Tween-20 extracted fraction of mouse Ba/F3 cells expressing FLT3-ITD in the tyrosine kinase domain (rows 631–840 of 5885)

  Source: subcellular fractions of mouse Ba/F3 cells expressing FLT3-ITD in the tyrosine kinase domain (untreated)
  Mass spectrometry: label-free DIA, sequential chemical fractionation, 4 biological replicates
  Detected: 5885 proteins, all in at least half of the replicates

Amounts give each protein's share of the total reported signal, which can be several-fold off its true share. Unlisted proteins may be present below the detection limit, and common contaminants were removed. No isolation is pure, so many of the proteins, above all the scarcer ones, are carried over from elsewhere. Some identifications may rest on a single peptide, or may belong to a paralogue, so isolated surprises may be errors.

| Rank | Gene name | Protein id | Description | Amount (ppm) | Detected in | Known location |
| --- | --- | --- | --- | --- | --- | --- |
| 631 | Adgrg1 | Q8K209 | Adhesion G-protein coupled receptor G1 | 200 | 4/4 | cell membrane and secreted |
| 632 | Suox | Q8R086 | Sulfite oxidase, mitochondrial | 200 | 4/4 | mitochondrion |
| 633 | Psmd14 | O35593 | 26S proteasome non-ATPase regulatory subunit 14 | 200 | 4/4 |  |
| 634 | Mettl9 | Q9EPL4 | Protein-L-histidine N-pros-methyltransferase | 200 | 4/4 | endoplasmic reticulum and mitochondrion |
| 635 | Tuba4a | P68368 | Tubulin alpha-4A chain | 200 | 4/4 | cytoplasm and cytoskeleton |
| 636 | Flna | Q8BTM8 | Filamin-A | 200 | 4/4 | cytoplasm and cell cortex |
| 637 | Psme1 | P97371 | Proteasome activator complex subunit 1 | 200 | 4/4 |  |
| 638 | Cbwd1 | Cbwd1 |  | 200 | 4/4 |  |
| 639 | Ruvbl2 | Q9WTM5 | RuvB-like 2 | 200 | 4/4 | nucleus and nucleoplasm |
| 640 | Poglut1 | Q8BYB9 | Protein O-glucosyltransferase 1 | 200 | 4/4 | endoplasmic reticulum |
| 641 | Srsf11 | Srsf11 |  | 200 | 4/4 |  |
| 642 | Cst3 | P21460 | Cystatin-C | 190 | 4/4 | secreted |
| 643 | Mcm5 | P49718 | DNA replication licensing factor MCM5 | 190 | 4/4 | nucleus and chromosome |
| 644 | Hexb | P20060 | Beta-hexosaminidase subunit beta | 190 | 4/4 | lysosome and cytoplasmic vesicle |
| 645 | Vamp8 | O70404 | Vesicle-associated membrane protein 8 | 190 | 4/4 | lysosome and late endosome membrane |
| 646 | Rpl10a | P53026 | Large ribosomal subunit protein uL1 | 190 | 4/4 | cytoplasm |
| 647 | Mcm6 | P97311 | DNA replication licensing factor MCM6 | 190 | 4/4 | nucleus and chromosome |
| 648 | Psma1 | Q9R1P4 | Proteasome subunit alpha type-1 | 190 | 4/4 | cytoplasm and nucleus |
| 649 | 2010005H15Rik | 2010005H15Rik |  | 190 | 4/4 |  |
| 650 | Tor1a | Q9ER39 | Torsin-1A | 190 | 4/4 | endoplasmic reticulum and nucleus |
| 651 | Tuba8 | Q9JJZ2 | Tubulin alpha-8 chain | 190 | 4/4 | cytoplasm and cytoskeleton |
| 652 | Pecam1 | Q08481 | Platelet endothelial cell adhesion molecule | 190 | 4/4 | cell membrane and membrane raft |
| 653 | Plek | Q9JHK5 | Pleckstrin | 190 | 4/4 |  |
| 654 | Gba | Gba |  | 190 | 4/4 |  |
| 655 | Grb2 | Q60631 | Growth factor receptor-bound protein 2 | 190 | 4/4 | nucleus and cytoplasm |
| 656 | Acadsb | Q9DBL1 | Short/branched chain specific acyl-CoA dehydrogenase, mitochondrial | 190 | 3/4 | mitochondrion |
| 657 | Gsr | P47791 | Glutathione reductase, mitochondrial | 190 | 4/4 | mitochondrion and cytoplasm |
| 658 | Celf2 | Q9Z0H4 | CUGBP Elav-like family member 2 | 190 | 4/4 | nucleus and cytoplasm |
| 659 | Itga2b | Q9QUM0 | Integrin alpha-IIb | 190 | 4/4 | membrane |
| 660 | Actbl2 | Q8BFZ3 | Beta-actin-like protein 2 | 190 | 4/4 | cytoplasm and cytoskeleton |
| 661 | Rpl15 | Q9CZM2 | Large ribosomal subunit protein eL15 | 190 | 4/4 | cytoplasm |
| 662 | Cct5 | P80316 | T-complex protein 1 subunit epsilon | 190 | 4/4 | cytoplasm and cytoskeleton |
| 663 | Gars | Gars |  | 190 | 4/4 |  |
| 664 | Rps17 | P63276 | Small ribosomal subunit protein eS17 | 190 | 4/4 | cytoplasm and nucleus |
| 665 | Clta | O08585 | Clathrin light chain A | 190 | 4/4 | cytoplasmic vesicle membrane and membrane |
| 666 | Srrt | Q99MR6 | Serrate RNA effector molecule homolog | 190 | 4/4 | nucleus and nucleoplasm |
| 667 | Ehd4 | Q9EQP2 | EH domain-containing protein 4 | 190 | 4/4 | early endosome membrane and recycling endosome membrane |
| 668 | Rpl3 | P27659 | Large ribosomal subunit protein uL3 | 190 | 4/4 | nucleus and nucleolus |
| 669 | Plin2 | P43883 | Perilipin-2 | 190 | 4/4 | membrane and lipid droplet |
| 670 | Gde1 | Q9JL56 | Glycerophosphodiester phosphodiesterase 1 | 180 | 4/4 | cell membrane and cytoplasmic vesicle membrane |
| 671 | Ppid | Q9CR16 | Peptidyl-prolyl cis-trans isomerase D | 180 | 4/4 | cytoplasm and nucleus |
| 672 | Snrpf | P62307 | Small nuclear ribonucleoprotein F | 180 | 4/4 | cytoplasm and cytosol |
| 673 | Cmtm7 | Q9ESD6 | CKLF-like MARVEL transmembrane domain-containing protein 7 | 180 | 4/4 | membrane |
| 674 | Rpl28 | P41105 | Large ribosomal subunit protein eL28 | 180 | 4/4 | cytoplasm |
| 675 | Evi2b | Q8VD58 | Protein EVI2B | 180 | 4/4 | membrane |
| 676 | Grn | P28798 | Progranulin | 180 | 4/4 | secreted and lysosome |
| 677 | Gng2 | P63213 | Guanine nucleotide-binding protein G(I)/G(S)/G(O) subunit gamma-2 | 180 | 4/4 | cell membrane |
| 678 | Slc1a5 | P51912 | Neutral amino acid transporter B(0) | 180 | 4/4 | cell membrane and melanosome |
| 679 | Rpl23a | P62751 | Large ribosomal subunit protein uL23 | 180 | 4/4 | cytoplasm and nucleus |
| 680 | Mlec | Q6ZQI3 | Malectin | 180 | 4/4 | endoplasmic reticulum |
| 681 | Btf3 | Q64152 | Transcription factor BTF3 | 180 | 4/4 | cytoplasm and nucleus |
| 682 | Lnpep | Q8C129 | Leucyl-cystinyl aminopeptidase | 180 | 4/4 | cell membrane and endomembrane system |
| 683 | Crot | Q9DC50 | Peroxisomal carnitine O-octanoyltransferase | 180 | 4/4 | peroxisome |
| 684 | Sumf1 | Q8R0F3 | Formylglycine-generating enzyme | 180 | 4/4 | endoplasmic reticulum |
| 685 | Fus | P56959 | RNA-binding protein FUS | 180 | 4/4 | nucleus |
| 686 | Snrpc | Q62241 | U1 small nuclear ribonucleoprotein C | 180 | 4/4 | nucleus |
| 687 | Acsl6 | Q91WC3 | Long-chain-fatty-acid--CoA ligase 6 | 180 | 4/4 | mitochondrion and peroxisome |
| 688 | Rbbp4 | Q60972 | Histone-binding protein RBBP4 | 180 | 4/4 | nucleus and chromosome |
| 689 | Gmps | Q3THK7 | GMP synthase [glutamine-hydrolyzing] | 180 | 4/4 | cytoplasm and cytosol |
| 690 | Mpst | Q99J99 | 3-mercaptopyruvate sulfurtransferase | 180 | 4/4 | cytoplasm and mitochondrion |
| 691 | Rab5a | Q9CQD1 | Ras-related protein Rab-5A | 180 | 4/4 | cell membrane and early endosome membrane |
| 692 | Hpcal1 | P62748 | Hippocalcin-like protein 1 | 180 | 4/4 | membrane |
| 693 | Mcm4 | P49717 | DNA replication licensing factor MCM4 | 180 | 4/4 | nucleus and chromosome |
| 694 | Eif3a | P23116 | Eukaryotic translation initiation factor 3 subunit A | 180 | 4/4 | cytoplasm and cytoskeleton |
| 695 | Rpl36 | P47964 | Large ribosomal subunit protein eL36 | 180 | 4/4 | cytoplasm and cytosol |
| 696 | Pgm1 | Q9D0F9 | Phosphoglucomutase-1 | 180 | 4/4 | cytoplasm |
| 697 | Mcm3 | P25206 | DNA replication licensing factor MCM3 | 180 | 4/4 | nucleus and chromosome |
| 698 | Galk1 | Q9R0N0 | Galactokinase | 180 | 4/4 |  |
| 699 | Fam53b | Q8BGR5 | Protein FAM53B | 180 | 3/4 | nucleus |
| 700 | Anxa6 | P14824 | Annexin A6 | 180 | 4/4 | cytoplasm and melanosome |
| 701 | Ppt1 | O88531 | Palmitoyl-protein thioesterase 1 | 180 | 4/4 | lysosome and secreted |
| 702 | Psma3 | O70435 | Proteasome subunit alpha type-3 | 180 | 4/4 | cytoplasm and nucleus |
| 703 | Vars | Vars |  | 180 | 4/4 |  |
| 704 | Copg1 | Q9QZE5 | Coatomer subunit gamma-1 | 180 | 4/4 | cytoplasm and cytosol |
| 705 | Msl1 | Q6PDM1 | Male-specific lethal 1 homolog | 180 | 4/4 | nucleus and nucleoplasm |
| 706 | Ttc1 | Q91Z38 | Tetratricopeptide repeat protein 1 | 180 | 4/4 |  |
| 707 | Sec24b | Sec24b |  | 170 | 4/4 |  |
| 708 | Glod4 | Q9CPV4 | Glyoxalase domain-containing protein 4 | 170 | 4/4 | mitochondrion |
| 709 | Tpr | F6ZDS4 | Nucleoprotein TPR | 170 | 4/4 | nucleus and nuclear pore complex |
| 710 | Gcn1 | E9PVA8 | Stalled ribosome sensor GCN1 | 170 | 4/4 | cytoplasm |
| 711 | Pglyrp1 | O88593 | Peptidoglycan recognition protein 1 | 170 | 4/4 | cytoplasm and secreted |
| 712 | Pmpca | Q9DC61 | Mitochondrial-processing peptidase subunit alpha | 170 | 4/4 | mitochondrion |
| 713 | Bzw2 | Bzw2 |  | 170 | 4/4 |  |
| 714 | Atp6v1a | P50516 | V-type proton ATPase catalytic subunit A | 170 | 4/4 | cytoplasm and cytosol |
| 715 | Ralb | Q9JIW9 | Ras-related protein Ral-B | 170 | 4/4 | cell membrane and midbody |
| 716 | Dnaja1 | P63037 | DnaJ homolog subfamily A member 1 | 170 | 4/4 | membrane and cytoplasm |
| 717 | Pld3 | O35405 | 5'-3' exonuclease PLD3 | 170 | 4/4 | endoplasmic reticulum and lysosome |
| 718 | Pgls | Q9CQ60 | 6-phosphogluconolactonase | 170 | 4/4 | cytoplasm |
| 719 | Irf2bp2 | E9Q1P8 | Interferon regulatory factor 2-binding protein 2 | 170 | 4/4 | cytoplasm and nucleus |
| 720 | Ube4a | E9Q735 | Ubiquitin conjugation factor E4 A | 170 | 4/4 | cytoplasm |
| 721 | Arl8a | Q8VEH3 | ADP-ribosylation factor-like protein 8A | 170 | 4/4 | late endosome membrane and lysosome |
| 722 | Lsm2 | O35900 | U6 snRNA-associated Sm-like protein LSm2 | 170 | 4/4 | nucleus |
| 723 | Pdha1 | P35486 | Pyruvate dehydrogenase E1 component subunit alpha, somatic form, mitochondrial | 170 | 4/4 | mitochondrion |
| 724 | Myl6 | Q60605 | Myosin light polypeptide 6 | 170 | 4/4 |  |
| 725 | Dhcr24 | Q8VCH6 | Delta(24)-sterol reductase | 170 | 4/4 | endoplasmic reticulum and Golgi |
| 726 | Rab27a | Q9ERI2 | Ras-related protein Rab-27A | 170 | 4/4 | membrane and melanosome |
| 727 | Ddx42 | Q810A7 | ATP-dependent RNA helicase DDX42 | 170 | 4/4 | cytoplasm and nucleus |
| 728 | Ube2m | P61082 | NEDD8-conjugating enzyme Ubc12 | 170 | 4/4 |  |
| 729 | Taldo1 | Q93092 | Transaldolase | 170 | 4/4 | nucleus and cytoplasm |
| 730 | Abracl | Q4KML4 | Costars family protein ABRACL | 170 | 4/4 |  |
| 731 | Mecr | Q9DCS3 | Enoyl-[acyl-carrier-protein] reductase, mitochondrial | 170 | 4/4 | mitochondrion |
| 732 | Fmc1 | Q9CR13 | Protein FMC1 homolog | 170 | 3/4 | mitochondrion |
| 733 | Sptlc1 | O35704 | Serine palmitoyltransferase 1 | 170 | 4/4 | endoplasmic reticulum |
| 734 | Taco1 | Q8K0Z7 | Translational activator of cytochrome c oxidase 1 | 170 | 4/4 | mitochondrion |
| 735 | Acot7 | Q91V12 | Cytosolic acyl coenzyme A thioester hydrolase | 170 | 4/4 | cytoplasm and cytosol |
| 736 | Dhx15 | O35286 | ATP-dependent RNA helicase DHX15 | 170 | 4/4 | nucleus and nucleolus |
| 737 | Hspa4 | Q61316 | Heat shock 70 kDa protein 4 | 170 | 4/4 | cytoplasm |
| 738 | Mapre1 | Q61166 | Microtubule-associated protein RP/EB family member 1 | 170 | 4/4 | cytoplasm and cytoskeleton |
| 739 | Por | P37040 | NADPH--cytochrome P450 reductase | 170 | 4/4 | endoplasmic reticulum |
| 740 | Cyb5b | Q9CQX2 | Cytochrome b5 type B | 170 | 4/4 | mitochondrion |
| 741 | Ddost | O54734 | Dolichyl-diphosphooligosaccharide--protein glycosyltransferase 48 kDa subunit | 170 | 4/4 | endoplasmic reticulum |
| 742 | Nono | Q99K48 | Non-POU domain-containing octamer-binding protein | 170 | 4/4 | nucleus and nucleolus |
| 743 | Bola1 | Q9D8S9 | BolA-like protein 1 | 170 | 4/4 | mitochondrion |
| 744 | Fam3c | Q91VU0 | Protein FAM3C | 170 | 4/4 | secreted and cytoplasmic vesicle |
| 745 | Lman2 | Q9DBH5 | Vesicular integral-membrane protein VIP36 | 170 | 4/4 | Golgi |
| 746 | Sdhb | Q9CQA3 | Succinate dehydrogenase [ubiquinone] iron-sulfur subunit, mitochondrial | 170 | 4/4 | mitochondrion |
| 747 | Cdc37 | Q61081 | Hsp90 co-chaperone Cdc37 | 170 | 4/4 | cytoplasm |
| 748 | Srsf9 | Q9D0B0 | Serine/arginine-rich splicing factor 9 | 160 | 4/4 | nucleus |
| 749 | Bcl2 | P10417 | Apoptosis regulator Bcl-2 | 160 | 4/4 | mitochondrion and nucleus |
| 750 | Dync1h1 | Q9JHU4 | Cytoplasmic dynein 1 heavy chain 1 | 160 | 4/4 | cytoplasm and cytoskeleton |
| 751 | Capns1 | O88456 | Calpain small subunit 1 | 160 | 4/4 | cytoplasm and cell membrane |
| 752 | Hsd17b11 | Q9EQ06 | Estradiol 17-beta-dehydrogenase 11 | 160 | 4/4 | endoplasmic reticulum and lipid droplet |
| 753 | Ewsr1 | Q61545 | RNA-binding protein EWS | 160 | 4/4 | nucleus and cytoplasm |
| 754 | Yme1l1 | O88967 | ATP-dependent zinc metalloprotease YME1L1 | 160 | 4/4 | mitochondrion |
| 755 | Nsfl1c | Q9CZ44 | NSFL1 cofactor p47 | 160 | 4/4 | nucleus and Golgi |
| 756 | Bzw1 | Q9CQC6 | eIF5-mimic protein 2 | 160 | 4/4 |  |
| 757 | Kcnn4 | O89109 | Intermediate conductance calcium-activated potassium channel protein 4 | 160 | 4/4 | cell membrane and cell projection |
| 758 | Dhrs4 | Q99LB2 | Dehydrogenase/reductase SDR family member 4 | 160 | 4/4 | peroxisome |
| 759 | Ndufv1 | Q91YT0 | NADH dehydrogenase [ubiquinone] flavoprotein 1, mitochondrial | 160 | 4/4 | mitochondrion |
| 760 | Plp2 | Q9R1Q7 | Proteolipid protein 2 | 160 | 4/4 | membrane |
| 761 | Rnps1 | Q99M28 | RNA-binding protein with serine-rich domain 1 | 160 | 4/4 | nucleus and cytoplasm |
| 762 | Sptbn1 | Q62261 | Spectrin beta chain, non-erythrocytic 1 | 160 | 4/4 | cytoplasm and cytoskeleton |
| 763 | Tmx4 | Q8C0L0 | Thioredoxin-related transmembrane protein 4 | 160 | 4/4 | nucleus and endoplasmic reticulum |
| 764 | Eif3f | Q9DCH4 | Eukaryotic translation initiation factor 3 subunit F | 160 | 4/4 | cytoplasm |
| 765 | Trmt112 | Q9DCG9 | Multifunctional methyltransferase subunit TRM112-like protein | 160 | 4/4 | nucleus and nucleoplasm |
| 766 | Pafah1b1 | P63005 | Platelet-activating factor acetylhydrolase IB subunit beta | 160 | 4/4 | cytoplasm and cytoskeleton |
| 767 | Ndrg1 | Q62433 | Protein NDRG1 | 160 | 4/4 | cytoplasm and cytosol |
| 768 | Tor2a | Tor2a |  | 160 | 4/4 |  |
| 769 | Khdrbs1 | Q60749 | KH domain-containing, RNA-binding, signal transduction-associated protein 1 | 160 | 4/4 | nucleus and cytoplasm |
| 770 | Ufd1 | P70362 | Ubiquitin recognition factor in ER-associated degradation protein 1 | 160 | 4/4 | nucleus and cytoplasm |
| 771 | Mtdh | Q80WJ7 | Protein LYRIC | 160 | 4/4 | endoplasmic reticulum and nucleus |
| 772 | Ehd1 | Q9WVK4 | EH domain-containing protein 1 | 160 | 4/4 | recycling endosome membrane and early endosome membrane |
| 773 | Psma7 | Q9Z2U0 | Proteasome subunit alpha type-7 | 160 | 4/4 | cytoplasm and nucleus |
| 774 | Kpna2 | P52293 | Importin subunit alpha-1 | 160 | 4/4 | cytoplasm and nucleus |
| 775 | Pfkp | Q9WUA3 | ATP-dependent 6-phosphofructokinase, platelet type | 160 | 4/4 | cytoplasm |
| 776 | Rps26 | P62855 | Small ribosomal subunit protein eS26 | 160 | 4/4 | cytoplasm and cytosol |
| 777 | Ilf3 | Q9Z1X4 | Interleukin enhancer-binding factor 3 | 160 | 4/4 | nucleus and nucleolus |
| 778 | Nup50 | Q9JIH2 | Nuclear pore complex protein Nup50 | 160 | 4/4 | nucleus and nuclear pore complex |
| 779 | Gnas | Gnas |  | 160 | 4/4 |  |
| 780 | Arfip1 | G5E8V9 | Arfaptin-1 | 160 | 4/4 | Golgi |
| 781 | Epdr1 | Q99M71 | Mammalian ependymin-related protein 1 | 160 | 4/4 | lysosome and secreted |
| 782 | Mtmr3 | Q8K296 | Phosphatidylinositol-3,5-bisphosphate 3-phosphatase MTMR3 | 160 | 4/4 | cytoplasm and cytosol |
| 783 | Ubxn4 | Q8VCH8 | UBX domain-containing protein 4 | 160 | 4/4 | endoplasmic reticulum and nucleus |
| 784 | Isoc1 | Q91V64 | Isochorismatase domain-containing protein 1 | 160 | 4/4 |  |
| 785 | Mtpn | P62774 | Myotrophin | 160 | 4/4 | cytoplasm and nucleus |
| 786 | Nadk2 | Q8C5H8 | NAD kinase 2, mitochondrial | 160 | 4/4 | mitochondrion |
| 787 | Uqcrc1 | Q9CZ13 | Cytochrome b-c1 complex subunit 1, mitochondrial | 160 | 4/4 | mitochondrion |
| 788 | Inpp5k | Q8C5L6 | Inositol polyphosphate 5-phosphatase K | 160 | 4/4 | endoplasmic reticulum and cytoplasm |
| 789 | Slc25a3 | Q8VEM8 | Solute carrier family 25 member 3 | 160 | 4/4 | mitochondrion |
| 790 | Cotl1 | Q9CQI6 | Coactosin-like protein | 160 | 4/4 | cytoplasm and cytoskeleton |
| 791 | Adam10 | O35598 | Disintegrin and metalloproteinase domain-containing protein 10 | 160 | 4/4 | cell membrane and Golgi |
| 792 | Msh2 | P43247 | DNA mismatch repair protein Msh2 | 160 | 4/4 | nucleus and chromosome |
| 793 | Pla2g15 | Q8VEB4 | Lysosomal phospholipase A and acyltransferase | 160 | 4/4 | secreted and lysosome |
| 794 | Rprd1b | Q9CSU0 | Regulation of nuclear pre-mRNA domain-containing protein 1B | 150 | 4/4 | nucleus |
| 795 | Slc9a3r1 | Slc9a3r1 |  | 150 | 4/4 |  |
| 796 | Acp1 | Q9D358 | Low molecular weight phosphotyrosine protein phosphatase | 150 | 4/4 | cytoplasm |
| 797 | Cyb5r3 | Q9DCN2 | NADH-cytochrome b5 reductase 3 | 150 | 4/4 | endoplasmic reticulum and mitochondrion |
| 798 | Muc13 | P19467 | Mucin-13 | 150 | 4/4 | cell membrane and secreted |
| 799 | Nedd4 | P46935 | E3 ubiquitin-protein ligase NEDD4 | 150 | 4/4 | cytoplasm and nucleus |
| 800 | Pstk | Q8BP74 | L-seryl-tRNA(Sec) kinase | 150 | 4/4 |  |
| 801 | Mapk1 | P63085 | Mitogen-activated protein kinase 1 | 150 | 4/4 | cytoplasm and cytoskeleton |
| 802 | Slc25a5 | P51881 | ADP/ATP translocase 2 | 150 | 4/4 | mitochondrion and membrane |
| 803 | Vim | P20152 | Vimentin | 150 | 4/4 | cytoplasm and cytoskeleton |
| 804 | Glrx | Q9QUH0 | Glutaredoxin-1 | 150 | 4/4 | cytoplasm |
| 805 | Gsn | P13020 | Gelsolin | 150 | 4/4 | cytoplasm and cytoskeleton |
| 806 | Mpp6 | Mpp6 |  | 150 | 4/4 |  |
| 807 | Reep6 | Q9JM62 | Receptor expression-enhancing protein 6 | 150 | 4/4 | endoplasmic reticulum and cytoplasmic vesicle |
| 808 | Ilf2 | Q9CXY6 | Interleukin enhancer-binding factor 2 | 150 | 4/4 | nucleus and nucleolus |
| 809 | Pafah2 | Q8VDG7 | Platelet-activating factor acetylhydrolase 2, cytoplasmic | 150 | 4/4 | cytoplasm and membrane |
| 810 | P3h1 | Q3V1T4 | Prolyl 3-hydroxylase 1 | 150 | 4/4 | endoplasmic reticulum and secreted |
| 811 | Sptlc2 | P97363 | Serine palmitoyltransferase 2 | 150 | 4/4 | endoplasmic reticulum |
| 812 | Rhox5 | P52651 | Homeobox protein Rhox5 | 150 | 4/4 | nucleus |
| 813 | Arhgap1 | Q5FWK3 | Rho GTPase-activating protein 1 | 150 | 4/4 | cytoplasm |
| 814 | Pa2g4 | P50580 | Proliferation-associated protein 2G4 | 150 | 4/4 | cytoplasm and nucleus |
| 815 | Api5 | O35841 | Apoptosis inhibitor 5 | 150 | 4/4 | nucleus and cytoplasm |
| 816 | Psmb1 | O09061 | Proteasome subunit beta type-1 | 150 | 4/4 | cytoplasm and nucleus |
| 817 | Txn2 | P97493 | Thioredoxin, mitochondrial | 150 | 4/4 | mitochondrion |
| 818 | Akr1b1 | P45376 | Aldo-keto reductase family 1 member B1 | 150 | 4/4 | cytoplasm |
| 819 | Sepsecs | Q6P6M7 | O-phosphoseryl-tRNA(Sec) selenium transferase | 150 | 4/4 | cytoplasm |
| 820 | Hexa | P29416 | Beta-hexosaminidase subunit alpha | 150 | 4/4 | lysosome |
| 821 | Sep-06 | Sep-06 |  | 150 | 4/4 |  |
| 822 | Ptpn6 | P29351 | Tyrosine-protein phosphatase non-receptor type 6 | 150 | 4/4 | cytoplasm and nucleus |
| 823 | Vps26b | Q8C0E2 | Vacuolar protein sorting-associated protein 26B | 150 | 4/4 | cytoplasm and membrane |
| 824 | Atl2 | Q6PA06 | Atlastin-2 | 150 | 4/4 | endoplasmic reticulum |
| 825 | Lipa | Q9Z0M5 | Lysosomal acid lipase/cholesteryl ester hydrolase | 150 | 4/4 | lysosome |
| 826 | Alg5 | Q9DB25 | Dolichyl-phosphate beta-glucosyltransferase | 150 | 4/4 | endoplasmic reticulum |
| 827 | Cmc1 | Q9CPZ8 | COX assembly mitochondrial protein homolog | 150 | 4/4 | mitochondrion |
| 828 | Tm9sf2 | P58021 | Transmembrane 9 superfamily member 2 | 150 | 4/4 | endosome membrane and Golgi |
| 829 | Mybbp1a | Q7TPV4 | Myb-binding protein 1A | 150 | 4/4 | nucleus and nucleolus |
| 830 | Wipf1 | Q8K1I7 | WAS/WASL-interacting protein family member 1 | 140 | 4/4 | cytoplasmic vesicle and cytoplasm |
| 831 | Hmgb3 | O54879 | High mobility group protein B3 | 140 | 4/4 | nucleus and chromosome |
| 832 | Sumo1 | P63166 | Small ubiquitin-related modifier 1 | 140 | 4/4 | nucleus and cytoplasm |
| 833 | Psma4 | Q9R1P0 | Proteasome subunit alpha type-4 | 140 | 4/4 | cytoplasm and nucleus |
| 834 | C3 | P01027 | Complement C3 | 140 | 4/4 | secreted and cell surface |
| 835 | Psmd1 | Q3TXS7 | 26S proteasome non-ATPase regulatory subunit 1 | 140 | 4/4 |  |
| 836 | Cct6a | P80317 | T-complex protein 1 subunit zeta | 140 | 4/4 | cytoplasm |
| 837 | Fbll1 | Q80WS3 | RNA 2'-O-methyltransferase FBLL1 | 140 | 3/4 | nucleus and nucleolus |
| 838 | Adssl1 | Adssl1 |  | 140 | 4/4 |  |
| 839 | S100a10 | P08207 | Protein S100-A10 | 140 | 4/4 |  |
| 840 | Acot8 | P58137 | Acyl-coenzyme A thioesterase 8 | 140 | 4/4 | peroxisome |